Title: CUL3A (Cullin-3A) in Arabidopsis thaliana

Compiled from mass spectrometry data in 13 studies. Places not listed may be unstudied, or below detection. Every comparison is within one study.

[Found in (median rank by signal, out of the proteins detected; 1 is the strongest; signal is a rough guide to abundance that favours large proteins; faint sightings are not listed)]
  mature pollen: #890 of 3700 (1 study)
  shoot: #2800 of 5300 (2 studies, 1500 to 4100)
  leaf: #2600 of 4300 (1 study)
  seed: #3800 of 7800 (1 study)
  root: #3700 of 6600 (5 studies, 1700 to 4500)
  seedling: #3700 of 5400 (2 studies, 3400 to 4000)
  whole plant: #4900 of 8500 (2 studies, 2900 to 6900)

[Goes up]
  seeds of Arabidopsis thaliana accession Col-0 | imbibed (48 h) vs freshly harvested seeds, polysomal fraction | 3.4x (n=3)
  seeds of Arabidopsis thaliana accession Cvi-0 | imbibed (48 h) vs after-ripened seeds, monosomal fraction | 3.5x (n=3)

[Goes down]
  whole seedlings of Arabidopsis thaliana Col-0 grown 3 days in the dark | 24 h white light vs 0 h (etiolated) | 1.7x (n=3)
  Arabidopsis thaliana Col-0 plants | carbon starvation vs control with carbon | 2.1x (n=4)
  Arabidopsis thaliana Col-0 plants | nitrogen starvation vs control with nitrogen | 1.6x (n=4)
  Arabidopsis thaliana plants | nitrogen starvation vs control with nitrogen, in atg5 knockout | 1.5x (n=4)
  Arabidopsis thaliana plants | nitrogen starvation vs control with nitrogen, in atg7 knockout | 1.8x (n=4)
  Arabidopsis thaliana plants | carbon starvation vs control with carbon, in atg8 nine-gene mutant | 1.6x (n=4)